# Actin-related protein 2/3 complex subunit (EOG090X05RK) in Daphnia magna [A0A0P5E8Q3]

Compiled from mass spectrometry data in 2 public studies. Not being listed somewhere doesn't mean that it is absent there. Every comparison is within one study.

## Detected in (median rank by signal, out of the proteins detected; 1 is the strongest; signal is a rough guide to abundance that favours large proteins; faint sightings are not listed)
- gut; #580 of 5000 (1 study)
- whole body; #1000 of 4400 (1 study)
- whole organism; #910 of 2300 (1 study)